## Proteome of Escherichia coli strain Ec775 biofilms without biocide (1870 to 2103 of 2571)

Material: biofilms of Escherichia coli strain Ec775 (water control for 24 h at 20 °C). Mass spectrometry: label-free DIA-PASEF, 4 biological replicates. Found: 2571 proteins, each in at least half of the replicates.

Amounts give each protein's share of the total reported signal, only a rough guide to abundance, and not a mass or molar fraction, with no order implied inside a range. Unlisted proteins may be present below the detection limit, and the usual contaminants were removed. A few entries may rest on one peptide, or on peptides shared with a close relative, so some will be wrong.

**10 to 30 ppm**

• abgA
• alkA
• amiB
• amtB
• argC
• artQ
• avtA
• barA
• basR
• bcr
• bioA
• bioH
• btuD
• ccmH
• cedA
• cfa
• chbG
• cheB
• cheZ
• cirA
• citD
• clcA
• clpP
• csrD
• cvrA
• cyaA
• cysC
• dcuB
• decR
• dedA
• dgcQ
• dinI
• dlgD
• dmsD
• dnaG
• dnaT
• dtd
• emtA
• entE
• etk
• eutB
• eutC
• fcl
• fepC
• fes
• fetB
• fhlA
• flgE
• flgM
• fluC
• folK
• gadE
• gfcE
• glcA
• glcD
• glpE
• glpF
• gudD
• hcr
• hdfR
• helD
• hemF
• hexR
• hipA
• hspQ
• iap
• ispB
• ispD
• kefC
• kefF
• kefG
• leuA
• lgt
• livK
• lolE
• lptC
• lsrA
• lsrD
• ltnD
• lysA
• lysP
• macA
• malI
• malT
• mdlA
• mdtA
• mepA
• mepK
• metN
• mltC
• mngR
• mnmC
• mntR
• mobB
• mocA
• modF
• mraY
• mrdB
• mtlR
• murJ
• nanK
• nanM
• narV
• nhaA
• nhaB
• nhoA
• nrfA
• nuoK
• opgE
• pabB
• panZ
• paoA
• paoB
• pbpG
• pdeA
• pdxA
• perM
• pgsA
• phoA
• plsY
• potB
• potG
• priB
• puuC
• puuD
• qseB
• ratA
• ratB
• recB
• recC
• rep
• rnhA
• rnt
• rpoH
• rspR
• rsxC
• rsxE
• sapC
• scpA
• sdhC
• selO
• sfmC
• srkA
• srlE
• sufD
• tabA
• tamA
• tap
• tatE
• tauA
• tilS
• tonB
• treF
• trg
• trmD
• trpC
• tusB
• tusD
• tusE
• ubiJ
• waaC
• xerD
• xseA
• xseB
• yabI
• yafV
• yaiW
• ybaL
• ybaT
• ybbP
• ybcY
• ybdG
• ybeH
• ybgC
• ybhF
• ybiA
• ybjX
• ychA
• yciT
• ydcF
• ydcI
• ydcR
• ydcV
• ydfI
• ydjE
• ydjZ
• yecR
• yegR
• yehX
• yejL
• yfaZ
• yfgG
• yfgJ
• ygaZ
• ygbI
• ygdG
• ygeR
• ygfA
• ygfM
• yggU
• yghB
• ygiD
• yhbP
• yhhT
• yhjD
• yiaC
• yiaO
• yibA
• yibT
• yieL
• yjcO
• yjeI
• yjhG
• yjhH
• yjhP
• yjjA
• yjjU
• ykgA
• yliI
• ymgD
• ymjA
• yncG
• yoaA
• yoaE
• yodC
• yojI
• yqaB
• yqeA
• yqeF
• yqeG
• yqiA
• yrfG
• zntB
• znuC